# Plasma membrane-enriched proteome of human Kelly neuroblastoma cells (rows 1–335 of 3354)

Kelly is a MYCN-amplified human neuroblastoma cell line. Cells were homogenised and membranes fractionated on sucrose gradients to enrich plasma membrane proteins for mass spectrometry. The work surveyed surface proteins as potential targets for antibody-drug conjugates and other immunotherapies.

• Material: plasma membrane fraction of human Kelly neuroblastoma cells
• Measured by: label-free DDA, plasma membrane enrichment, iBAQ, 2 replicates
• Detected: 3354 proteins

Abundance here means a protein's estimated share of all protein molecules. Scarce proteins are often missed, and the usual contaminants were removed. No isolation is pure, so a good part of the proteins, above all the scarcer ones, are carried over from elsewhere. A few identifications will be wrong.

GNB1 (Guanine nucleotide-binding protein G(I)/G(S)/G(T) subunit beta-1) [P62873]: 2.6%; ACTG1 (Actin, cytoplasmic 2) [P63261]: 1.8%; H4C1 (Histone H4) [P62805]: 1.2%; H3C1/H3-4 (Histone H3.1) [P68431]: 1.2%; PDIA3 (Protein disulfide-isomerase A3) [P30101]: 1%; TUBA1B (Tubulin alpha-1B chain) [P68363]: 0.92%; GAPDH (Glyceraldehyde-3-phosphate dehydrogenase) [P04406]: 0.88%; PHB1 (Prohibitin 1) [P35232]: 0.85%; GNG3 (Guanine nucleotide-binding protein G(I)/G(S)/G(O) subunit gamma-3) [P63215]: 0.83%; HSP90B1 (Endoplasmin) [P14625]: 0.83%; HSPA5 (Endoplasmic reticulum chaperone BiP) [P11021]: 0.79%; GNAS (Guanine nucleotide-binding protein G(s) subunit alpha isoforms XLas) [Q5JWF2]: 0.79%; GAP43 (Neuromodulin) [P17677]: 0.79%; H2BC14/H2BC15/H2BC9/… (Histone H2B type 1-M) [Q99879]: 0.76%; BSG (Basigin) [P35613]: 0.76%; ATP5F1B (ATP synthase F(1) complex subunit beta, mitochondrial) [P06576]: 0.74%; ATP1A1 (Sodium/potassium-transporting ATPase subunit alpha-1) [P05023]: 0.73%; PHB2 (Prohibitin-2) [Q99623]: 0.62%; HSP90AB1 (Heat shock protein HSP 90-beta) [P08238]: 0.6%; VDAC2 (Non-selective voltage-gated ion channel VDAC2) [P45880]: 0.6%; NPM1 (Nucleophosmin) [P06748]: 0.55%; PDIA6 (Protein disulfide-isomerase A6) [Q15084]: 0.54%; VDAC1 (Non-selective voltage-gated ion channel VDAC1) [P21796]: 0.51%; RAP1B/RAP1BL (Ras-related protein Rap-1b) [P61224]: 0.51%; CALR (Calreticulin) [P27797]: 0.51%; SLC1A5 (Neutral amino acid transporter B(0)) [Q15758]: 0.49%; CNIH4 (Protein cornichon homolog 4) [Q9P003]: 0.48%.
TUBB2B (Tubulin beta-2B chain) [Q9BVA1]: 0.48%; SLC2A1 (Solute carrier family 2, facilitated glucose transporter member 1) [P11166]: 0.47%; GNG4 (Guanine nucleotide-binding protein G(I)/G(S)/G(O) subunit gamma-4) [P50150]: 0.46%; ATP5F1A (ATP synthase F(1) complex subunit alpha, mitochondrial) [P25705]: 0.45%; CD9 (CD9 antigen) [P21926]: 0.43%; RAB7A (Ras-related protein Rab-7a) [P51149]: 0.42%; CYB5R3 (NADH-cytochrome b5 reductase 3) [P00387]: 0.41%; CALU (Calumenin) [O43852]: 0.39%; RAC1 (Ras-related C3 botulinum toxin substrate 1) [P63000]: 0.39%; SLC16A1 (Monocarboxylate transporter 1) [P53985]: 0.38%; HSPA8 (Heat shock cognate 71 kDa protein) [P11142]: 0.38%; RPL36 (Large ribosomal subunit protein eL36) [Q9Y3U8]: 0.37%; CYB5B (Cytochrome b5 type B) [O43169]: 0.35%; SLC25A3 (Solute carrier family 25 member 3) [Q00325]: 0.33%; SEC61B (Protein transport protein Sec61 subunit beta) [P60468]: 0.33%; RPLP1 (Large ribosomal subunit protein P1) [P05386]: 0.33%; RPN1 (Dolichyl-diphosphooligosaccharide--protein glycosyltransferase subunit 1) [P04843]: 0.32%; EEF1A2 (Elongation factor 1-alpha 2) [Q05639]: 0.32%; RAB5C (Ras-related protein Rab-5C) [P51148]: 0.32%; RAB11A (Ras-related protein Rab-11A) [P62491]: 0.31%; HSPD1 (60 kDa heat shock protein, mitochondrial) [P10809]: 0.31%; SLC25A13 (Electrogenic aspartate/glutamate antiporter SLC25A13, mitochondrial) [Q9UJS0]: 0.31%; CANX (Calnexin) [P27824]: 0.3%; GNB2 (Guanine nucleotide-binding protein G(I)/G(S)/G(T) subunit beta-2) [P62879]: 0.3%; ACTBL2 (Beta-actin-like protein 2) [Q562R1]: 0.3%; LAMTOR1 (Ragulator complex protein LAMTOR1) [Q6IAA8]: 0.3%; PPIA (Peptidyl-prolyl cis-trans isomerase A) [P62937]: 0.3%.
PKM (Pyruvate kinase PKM) [P14618]: 0.29%; ATP2A2 (Sarcoplasmic/endoplasmic reticulum calcium ATPase 2) [P16615]: 0.29%; ALDOA (Fructose-bisphosphate aldolase A) [P04075]: 0.29%; RPL19 (Large ribosomal subunit protein eL19) [P84098]: 0.29%; SCAMP3 (Secretory carrier-associated membrane protein 3) [O14828]: 0.28%; LRRC59 (Leucine-rich repeat-containing protein 59) [Q96AG4]: 0.28%; RPL12 (Large ribosomal subunit protein uL11) [P30050]: 0.28%; EBP (3-beta-hydroxysteroid-Delta(8),Delta(7)-isomerase) [Q15125]: 0.28%; VAMP3 (Vesicle-associated membrane protein 3) [Q15836]: 0.27%; LAMTOR4 (Ragulator complex protein LAMTOR4) [Q0VGL1]: 0.27%; GNAI2 (Guanine nucleotide-binding protein G(i) subunit alpha-2) [P04899]: 0.27%; YWHAE (14-3-3 protein epsilon) [P62258]: 0.26%; EEF1A1/EEF1A1P5 (Elongation factor 1-alpha 1) [P68104]: 0.25%; SPCS1 (Signal peptidase complex subunit 1) [Q9Y6A9]: 0.25%; GNB4 (Guanine nucleotide-binding protein subunit beta-4) [Q9HAV0]: 0.25%; RAB35 (Ras-related protein Rab-35) [Q15286]: 0.25%; LYN (Tyrosine-protein kinase Lyn) [P07948]: 0.25%; ATP5ME (ATP synthase F(0) complex subunit e, mitochondrial) [P56385]: 0.25%; RPN2 (Dolichyl-diphosphooligosaccharide--protein glycosyltransferase subunit 2) [P04844]: 0.24%; PRDX1 (Peroxiredoxin-1) [Q06830]: 0.24%; CD81 (CD81 antigen) [P60033]: 0.24%; LAMTOR5 (Ragulator complex protein LAMTOR5) [O43504]: 0.24%; PPIB (Peptidyl-prolyl cis-trans isomerase B) [P23284]: 0.23%; COX7A2 (Cytochrome c oxidase subunit 7A2, mitochondrial) [P14406]: 0.23%; BASP1 (Brain acid soluble protein 1) [P80723]: 0.22%; SLC25A6 (ADP/ATP translocase 3) [P12236]: 0.22%; RPL10A (Large ribosomal subunit protein uL1) [P62906]: 0.22%.
SLC3A2 (Amino acid transporter heavy chain SLC3A2) [P08195]: 0.22%; EIF5A/EIF5AL1 (Eukaryotic translation initiation factor 5A-1) [P63241]: 0.22%; RPS14 (Small ribosomal subunit protein uS11) [P62263]: 0.22%; GANAB (Neutral alpha-glucosidase AB) [Q14697]: 0.22%; TOMM22 (Mitochondrial import receptor subunit TOM22 homolog) [Q9NS69]: 0.22%; RPL22 (Large ribosomal subunit protein eL22) [P35268]: 0.22%; ATP5PF (ATP synthase peripheral stalk subunit F6, mitochondrial) [P18859]: 0.21%; PDIA4 (Protein disulfide-isomerase A4) [P13667]: 0.21%; RPL7 (Large ribosomal subunit protein uL30) [P18124]: 0.21%; TM9SF3 (Transmembrane 9 superfamily member 3) [Q9HD45]: 0.21%; CKMT1A (Creatine kinase U-type, mitochondrial) [P12532]: 0.21%; DBH (Dopamine beta-hydroxylase) [P09172]: 0.21%; UQCRC2 (Cytochrome b-c1 complex subunit 2, mitochondrial) [P22695]: 0.21%; CTNNB1 (Catenin beta-1) [P35222]: 0.21%; RPL30 (Large ribosomal subunit protein eL30) [P62888]: 0.21%; RPL27 (Large ribosomal subunit protein eL27) [P61353]: 0.21%; RPL35 (Large ribosomal subunit protein uL29) [P42766]: 0.21%; DPM3 (Dolichol-phosphate mannosyltransferase subunit 3) [Q9P2X0]: 0.2%; RAB10 (Ras-related protein Rab-10) [P61026]: 0.2%; P4HB (Protein disulfide-isomerase) [P07237]: 0.2%; NCAM1 (Neural cell adhesion molecule 1) [P13591]: 0.2%; ATP6V1B2 (V-type proton ATPase subunit B, brain isoform) [P21281]: 0.2%; MAOA (Amine oxidase [flavin-containing] A) [P21397]: 0.2%; RPL4 (Large ribosomal subunit protein uL4) [P36578]: 0.2%; UQCRH/UQCRHL (Cytochrome b-c1 complex subunit 6, mitochondrial) [P07919]: 0.2%; GNG2 (Guanine nucleotide-binding protein G(I)/G(S)/G(O) subunit gamma-2) [P59768]: 0.2%; FLOT1 (Flotillin-1) [O75955]: 0.19%.
RPL27A (Large ribosomal subunit protein uL15) [P46776]: 0.19%; ATP6V0D1 (V-type proton ATPase subunit d 1) [P61421]: 0.19%; TMED10 (Transmembrane emp24 domain-containing protein 10) [P49755]: 0.19%; ATP5MF (ATP synthase F(0) complex subunit f, mitochondrial) [P56134]: 0.19%; RAB1A (Ras-related protein Rab-1A) [P62820]: 0.19%; RPL7A (Large ribosomal subunit protein eL8) [P62424]: 0.19%; GNG12 (Guanine nucleotide-binding protein G(I)/G(S)/G(O) subunit gamma-12) [Q9UBI6]: 0.19%; RPS27 (Small ribosomal subunit protein eS27) [P42677]: 0.18%; ATP6V1A (V-type proton ATPase catalytic subunit A) [P38606]: 0.18%; TMEM97 (Sigma intracellular receptor 2) [Q5BJF2]: 0.18%; ATP1B3 (Sodium/potassium-transporting ATPase subunit beta-3) [P54709]: 0.18%; RPL3 (Large ribosomal subunit protein uL3) [P39023]: 0.18%; TMEM33 (Transmembrane protein 33) [P57088]: 0.18%; LDHB (L-lactate dehydrogenase B chain) [P07195]: 0.18%; COX5A (Cytochrome c oxidase subunit 5A, mitochondrial) [P20674]: 0.18%; RPL29 (Large ribosomal subunit protein eL29) [P47914]: 0.18%; MT-ATP6 (ATP synthase F(0) complex subunit a) [P00846]: 0.18%; TMED2 (Transmembrane emp24 domain-containing protein 2) [Q15363]: 0.18%; ATP5F1C (ATP synthase F(1) complex subunit gamma, mitochondrial) [P36542]: 0.18%; GNAI3 (Guanine nucleotide-binding protein G(i) subunit alpha-3) [P08754]: 0.18%; ATP5MG (ATP synthase F(0) complex subunit g, mitochondrial) [O75964]: 0.18%; SPCS3 (Signal peptidase complex subunit 3) [P61009]: 0.18%; NDUFA4 (Cytochrome c oxidase subunit NDUFA4) [O00483]: 0.18%; HRAS (GTPase HRas) [P01112]: 0.17%; RHOA/RHOC (Transforming protein RhoA) [P61586]: 0.17%; RAB6A (Ras-related protein Rab-6A) [P20340]: 0.16%; RPL10 (Large ribosomal subunit protein uL16) [P27635]: 0.16%.
CYB5A (Cytochrome b5) [P00167]: 0.16%; H2AZ2/H2AZ1 (Histone H2A.V) [Q71UI9]: 0.16%; SFXN1 (Sideroflexin-1) [Q9H9B4]: 0.16%; VAPB (Vesicle-associated membrane protein-associated protein B/C) [O95292]: 0.16%; MIF (Macrophage migration inhibitory factor) [P14174]: 0.15%; RPS27A/UBB/UBC (Ubiquitin-ribosomal protein eS31 fusion protein) [P62979]: 0.15%; CTNND1 (Catenin delta-1) [O60716]: 0.15%; TUBB (Tubulin beta chain) [P07437]: 0.15%; RPLP0/RPLP0P6 (Large ribosomal subunit protein uL10) [P05388]: 0.15%; CTNNA1 (Catenin alpha-1) [P35221]: 0.15%; GNAO1 (Guanine nucleotide-binding protein G(o) subunit alpha) [P09471]: 0.15%; RAP1A (Ras-related protein Rap-1A) [P62834]: 0.15%; YWHAG (14-3-3 protein gamma) [P61981]: 0.15%; UQCRC1 (Cytochrome b-c1 complex subunit 1, mitochondrial) [P31930]: 0.15%; RPL17 (Large ribosomal subunit protein uL22) [P18621]: 0.15%; SEC22B (Vesicle-trafficking protein SEC22b) [O75396]: 0.15%; TOMM70 (Mitochondrial import receptor subunit TOM70) [O94826]: 0.15%; DDOST (Dolichyl-diphosphooligosaccharide--protein glycosyltransferase 48 kDa subunit) [P39656]: 0.14%; RPS25 (Small ribosomal subunit protein eS25) [P62851]: 0.14%; CTNNA2 (Catenin alpha-2) [P26232]: 0.14%; MARCKSL1 (MARCKS-related protein) [P49006]: 0.14%; RAB14 (Ras-related protein Rab-14) [P61106]: 0.14%; H1-2 (Histone H1.2) [P16403]: 0.14%; CHGA (Chromogranin-A) [P10645]: 0.14%; COX17 (Cytochrome c oxidase copper chaperone) [Q14061]: 0.14%; RPLP2 (Large ribosomal subunit protein P2) [P05387]: 0.14%; LAMTOR3 (Ragulator complex protein LAMTOR3) [Q9UHA4]: 0.14%.
RPL26L1 (Ribosomal protein uL24-like) [Q9UNX3]: 0.14%; ARL6IP1 (ADP-ribosylation factor-like protein 6-interacting protein 1) [Q15041]: 0.14%; GNG5 (Guanine nucleotide-binding protein G(I)/G(S)/G(O) subunit gamma-5) [P63218]: 0.13%; RPL18 (Large ribosomal subunit protein eL18) [Q07020]: 0.13%; MXRA7 (Matrix-remodeling-associated protein 7) [P84157]: 0.13%; TMEM14C (Transmembrane protein 14C) [Q9P0S9]: 0.13%, seen in 1 of 2; HMOX2 (Heme oxygenase 2) [P30519]: 0.13%; ENO1 (Alpha-enolase) [P06733]: 0.13%; JUP (Junction plakoglobin) [P14923]: 0.13%; YWHAQ (14-3-3 protein theta) [P27348]: 0.13%; MGST2 (Microsomal glutathione S-transferase 2) [Q99735]: 0.13%; COMT (Catechol O-methyltransferase) [P21964]: 0.13%; ARL6IP5 (PRA1 family protein 3) [O75915]: 0.13%; MGST1 (Microsomal glutathione S-transferase 1) [P10620]: 0.13%; RPL31 (Large ribosomal subunit protein eL31) [P62899]: 0.12%; RAN (GTP-binding nuclear protein Ran) [P62826]: 0.12%; CYB561 (Transmembrane ascorbate-dependent reductase CYB561) [P49447]: 0.12%; VDAC3 (Non-selective voltage-gated ion channel VDAC3) [Q9Y277]: 0.12%; ERP29 (Endoplasmic reticulum resident protein 29) [P30040]: 0.12%; HACD3 (Very-long-chain (3R)-3-hydroxyacyl-CoA dehydratase 3) [Q9P035]: 0.12%; TFRC (Transferrin receptor protein 1) [P02786]: 0.12%; RPL23A (Large ribosomal subunit protein uL23) [P62750]: 0.11%; KDELR2 (ER lumen protein-retaining receptor 2) [P33947]: 0.11%; ATP6V1G1 (V-type proton ATPase subunit G 1) [O75348]: 0.11%; PLD3 (5'-3' exonuclease PLD3) [Q8IV08]: 0.11%; RAB2B (Ras-related protein Rab-2B) [Q8WUD1]: 0.11%; SUMO2 (Small ubiquitin-related modifier 2) [P61956]: 0.11%.
COX4I1 (Cytochrome c oxidase subunit 4 isoform 1, mitochondrial) [P13073]: 0.11%; RPS18 (Small ribosomal subunit protein uS13) [P62269]: 0.11%; SEC61G (Protein transport protein Sec61 subunit gamma) [P60059]: 0.11%; FXYD6 (FXYD domain-containing ion transport regulator 6) [Q9H0Q3]: 0.11%; VKORC1 (Vitamin K epoxide reductase complex subunit 1) [Q9BQB6]: 0.11%; NDUFA5 (NADH dehydrogenase [ubiquinone] 1 alpha subcomplex subunit 5) [Q16718]: 0.11%; TMED7 (Transmembrane emp24 domain-containing protein 7) [Q9Y3B3]: 0.11%; SSR3 (Translocon-associated protein subunit gamma) [Q9UNL2]: 0.11%; SLC16A3 (Monocarboxylate transporter 4) [O15427]: 0.11%; RPL36A (Large ribosomal subunit protein eL42) [P83881]: 0.11%; DLK1 (Protein delta homolog 1) [P80370]: 0.11%; RPL14 (Large ribosomal subunit protein eL14) [P50914]: 0.11%; MT-CO2 (Cytochrome c oxidase subunit 2) [P00403]: 0.11%; RANBP1 (Ran-specific GTPase-activating protein) [P43487]: 0.11%; RPS28 (Small ribosomal subunit protein eS28) [P62857]: 0.1%; ATP6V1F (V-type proton ATPase subunit F) [Q16864]: 0.1%; CHCHD2/CHCHD2P9 (Coiled-coil-helix-coiled-coil-helix domain-containing protein 2) [Q9Y6H1]: 0.1%; RPL9 (Large ribosomal subunit protein uL6) [P32969]: 0.1%; CD59 (CD59 glycoprotein) [P13987]: 0.1%; TIMM13 (Mitochondrial import inner membrane translocase subunit Tim13) [Q9Y5L4]: 0.1%; FLOT2 (Flotillin-2) [Q14254]: 0.1%; MTX2 (Metaxin-2) [O75431]: 0.1%; TP53I11 (Tumor protein p53-inducible protein 11) [O14683]: 0.1%; MTCH2 (Mitochondrial carrier homolog 2) [Q9Y6C9]: 0.1%; UBE2G2 (Ubiquitin-conjugating enzyme E2 G2) [P60604]: 0.1%; CYCS (Cytochrome c) [P99999]: 0.1%; TOMM40 (Mitochondrial import receptor subunit TOM40 homolog) [O96008]: 0.099%.
ATP6V0A1 (V-type proton ATPase 116 kDa subunit a 1) [Q93050]: 0.099%; RCN1 (Reticulocalbin-1) [Q15293]: 0.099%; ERLIN2 (Erlin-2) [O94905]: 0.098%; SCAMP4 (Secretory carrier-associated membrane protein 4) [Q969E2]: 0.097%; MPDU1 (Mannose-P-dolichol utilization defect 1 protein) [O75352]: 0.097%; RALB (Ras-related protein Ral-B) [P11234]: 0.096%; SSR4 (Translocon-associated protein subunit delta) [P51571]: 0.096%; SEC61A1 (Protein transport protein Sec61 subunit alpha isoform 1) [P61619]: 0.096%; HSPA1B/HSPA1A (Heat shock 70 kDa protein 1B) [P0DMV9]: 0.095%; NCL (Nucleolin) [P19338]: 0.094%; ATP5PO (ATP synthase peripheral stalk subunit OSCP, mitochondrial) [P48047]: 0.093%; ARL8B (ADP-ribosylation factor-like protein 8B) [Q9NVJ2]: 0.093%; RPS7 (Small ribosomal subunit protein eS7) [P62081]: 0.093%; RPL28 (Large ribosomal subunit protein eL28) [P46779]: 0.092%; SURF4 (Surfeit locus protein 4) [O15260]: 0.091%; EPB41L3 (Band 4.1-like protein 3) [Q9Y2J2]: 0.09%; EEF2 (Elongation factor 2) [P13639]: 0.089%; SEPTIN2 (Septin-2) [Q15019]: 0.089%; UQCRB (Cytochrome b-c1 complex subunit 7) [P14927]: 0.089%; RPL15 (Large ribosomal subunit protein eL15) [P61313]: 0.089%; COQ6 (Ubiquinone biosynthesis monooxygenase COQ6, mitochondrial) [Q9Y2Z9]: 0.088%, seen in 1 of 2; STRA6 (Receptor for retinol uptake STRA6) [Q9BX79]: 0.088%; STOML2 (Stomatin-like protein 2, mitochondrial) [Q9UJZ1]: 0.087%; STX12 (Syntaxin-12) [Q86Y82]: 0.086%; GNG10 (Guanine nucleotide-binding protein G(I)/G(S)/G(O) subunit gamma-10) [P50151]: 0.086%; SPCS2 (Signal peptidase complex subunit 2) [Q15005]: 0.086%; RPL23 (Large ribosomal subunit protein uL14) [P62829]: 0.086%.
GSTP1 (Glutathione S-transferase P) [P09211]: 0.086%; SDF4 (45 kDa calcium-binding protein) [Q9BRK5]: 0.086%; HSP90AA1 (Heat shock protein HSP 90-alpha) [P07900]: 0.086%; H1-5 (Histone H1.5) [P16401]: 0.085%; ABCC1 (Multidrug resistance-associated protein 1) [P33527]: 0.085%; DNAJC5 (DnaJ homolog subfamily C member 5) [Q9H3Z4]: 0.085%; GOLGA7 (Golgin subfamily A member 7) [Q7Z5G4]: 0.084%; VAPA (Vesicle-associated membrane protein-associated protein A) [Q9P0L0]: 0.083%; RPS8 (Small ribosomal subunit protein eS8) [P62241]: 0.083%; ATL2 (Atlastin-2) [Q8NHH9]: 0.083%; RPS19 (Small ribosomal subunit protein eS19) [P39019]: 0.083%; LBR (Delta(14)-sterol reductase LBR) [Q14739]: 0.083%; NAPA (Alpha-soluble NSF attachment protein) [P54920]: 0.083%; TUBB4B (Tubulin beta-4B chain) [P68371]: 0.082%; HSD17B12 (Very-long-chain 3-oxoacyl-CoA reductase) [Q53GQ0]: 0.082%; LMAN1 (Protein ERGIC-53) [P49257]: 0.082%; VCP (Transitional endoplasmic reticulum ATPase) [P55072]: 0.082%; SERPINH1 (Serpin H1) [P50454]: 0.082%; CCT6A (T-complex protein 1 subunit zeta) [P40227]: 0.081%; SACM1L (Phosphatidylinositol-3-phosphatase SAC1) [Q9NTJ5]: 0.081%; TMED5 (Transmembrane emp24 domain-containing protein 5) [Q9Y3A6]: 0.081%; COX5B (Cytochrome c oxidase subunit 5B, mitochondrial) [P10606]: 0.08%; NUCB1 (Nucleobindin-1) [Q02818]: 0.08%; GNAI1 (Guanine nucleotide-binding protein G(i) subunit alpha-1) [P63096]: 0.08%; RAB2A (Ras-related protein Rab-2A) [P61019]: 0.08%; ATP1A3 (Sodium/potassium-transporting ATPase subunit alpha-3) [P13637]: 0.079%; ATAD3A (ATPase family AAA domain-containing protein 3A) [Q9NVI7]: 0.079%.
ROMO1 (Reactive oxygen species modulator 1) [P60602]: 0.079%; HSPB1 (Heat shock protein beta-1) [P04792]: 0.079%; UCHL1 (Ubiquitin carboxyl-terminal hydrolase isozyme L1) [P09936]: 0.077%; CDC42 (Cell division control protein 42 homolog) [P60953]: 0.077%; RPL24 (Large ribosomal subunit protein eL24) [P83731]: 0.077%; PHGDH (D-3-phosphoglycerate dehydrogenase) [O43175]: 0.077%; ICMT (Protein-S-isoprenylcysteine O-methyltransferase) [O60725]: 0.077%; SLC25A11 (Mitochondrial 2-oxoglutarate/malate carrier protein) [Q02978]: 0.076%; CCT7 (T-complex protein 1 subunit eta) [Q99832]: 0.076%; TM9SF2 (Transmembrane 9 superfamily member 2) [Q99805]: 0.076%; PGRMC2 (Membrane-associated progesterone receptor component 2) [O15173]: 0.076%; GDAP1 (Ganglioside-induced differentiation-associated protein 1) [Q8TB36]: 0.076%; RPL21 (Large ribosomal subunit protein eL21) [P46778]: 0.076%; RTN4 (Reticulon-4) [Q9NQC3]: 0.076%; NDUFB10 (NADH dehydrogenase [ubiquinone] 1 beta subcomplex subunit 10) [O96000]: 0.075%; RPL38 (Large ribosomal subunit protein eL38) [P63173]: 0.075%; RPL18A (Large ribosomal subunit protein eL20) [Q02543]: 0.075%; SNAP25 (Synaptosomal-associated protein 25) [P60880]: 0.074%; KTN1 (Kinectin) [Q86UP2]: 0.074%; RCN2 (Reticulocalbin-2) [Q14257]: 0.074%; PTGES3 (Prostaglandin E synthase 3) [Q15185]: 0.074%; ATP5MK (ATP synthase F(0) complex subunit k, mitochondrial) [Q96IX5]: 0.074%; NDUFA8 (NADH dehydrogenase [ubiquinone] 1 alpha subcomplex subunit 8) [P51970]: 0.074%; HADHA (Trifunctional enzyme subunit alpha, mitochondrial) [P40939]: 0.073%; SPNS1 (Protein spinster homolog 1) [Q9H2V7]: 0.073%; NSDHL (Sterol-4-alpha-carboxylate 3-dehydrogenase, decarboxylating) [Q15738]: 0.072%; SLC5A6 (Sodium-dependent multivitamin transporter) [Q9Y289]: 0.072%.
FDFT1 (Squalene synthase) [P37268]: 0.072%; RPL5 (Large ribosomal subunit protein uL18) [P46777]: 0.072%; RPL8 (Large ribosomal subunit protein uL2) [P62917]: 0.072%; SRPRB (Signal recognition particle receptor subunit beta) [Q9Y5M8]: 0.071%; CKAP4 (Cytoskeleton-associated protein 4) [Q07065]: 0.071%; OSTC (Oligosaccharyltransferase complex subunit OSTC) [Q9NRP0]: 0.071%; SVIP (Small VCP/p97-interacting protein) [Q8NHG7]: 0.07%; MDH2 (Malate dehydrogenase, mitochondrial) [P40926]: 0.07%; RPS20 (Small ribosomal subunit protein uS10) [P60866]: 0.07%; IMMT (MICOS complex subunit MIC60) [Q16891]: 0.069%; C1QBP (Complement component 1 Q subcomponent-binding protein, mitochondrial) [Q07021]: 0.069%; IER3IP1 (Immediate early response 3-interacting protein 1) [Q9Y5U9]: 0.069%; CCT2 (T-complex protein 1 subunit beta) [P78371]: 0.069%; CNIH1 (Protein cornichon homolog 1) [O95406]: 0.068%; DAD1 (Dolichyl-diphosphooligosaccharide--protein glycosyltransferase subunit DAD1) [P61803]: 0.068%; RER1 (Protein RER1) [O15258]: 0.068%; FAM162A (Protein FAM162A) [Q96A26]: 0.068%; DHCR24 (Delta(24)-sterol reductase) [Q15392]: 0.067%; CCT3 (T-complex protein 1 subunit gamma) [P49368]: 0.067%; IPO5 (Importin-5) [O00410]: 0.066%; RPL35A (Large ribosomal subunit protein eL33) [P18077]: 0.066%; TSPAN13 (Tetraspanin-13) [O95857]: 0.066%; ATP5PB (ATP synthase peripheral stalk subunit b, mitochondrial) [P24539]: 0.066%; STMN1 (Stathmin) [P16949]: 0.065%; NIPSNAP1 (Protein NipSnap homolog 1) [Q9BPW8]: 0.065%; ATP5F1D (ATP synthase F(1) complex subunit delta, mitochondrial) [P30049]: 0.065%; DIABLO (Diablo IAP-binding mitochondrial protein) [Q9NR28]: 0.064%.
SCAMP2 (Secretory carrier-associated membrane protein 2) [O15127]: 0.064%; NDUFS5 (NADH dehydrogenase [ubiquinone] iron-sulfur protein 5) [O43920]: 0.064%; PIP4P1 (Type 1 phosphatidylinositol 4,5-bisphosphate 4-phosphatase) [Q86T03]: 0.063%; RPS6 (Small ribosomal subunit protein eS6) [P62753]: 0.063%; SRP9 (Signal recognition particle 9 kDa protein) [P49458]: 0.062%; LMAN2 (Vesicular integral-membrane protein VIP36) [Q12907]: 0.062%; MRPL12 (Large ribosomal subunit protein bL12m) [P52815]: 0.062%; GFRA2 (GDNF family receptor alpha-2) [O00451]: 0.062%; STX7 (Syntaxin-7) [O15400]: 0.062%; EEF1D (Elongation factor 1-delta) [P29692]: 0.062%; RPL13 (Large ribosomal subunit protein eL13) [P26373]: 0.061%.

The neuronal growth-cone protein GAP43 (neuromodulin) ranks among the most abundant proteins, alongside G-protein subunits including GNG3 and GNAS, the glucose transporter SLC2A1 and the tetraspanin CD9. ER, mitochondrial and histone proteins are also prominent, typical of a gradient-enriched rather than pure membrane preparation.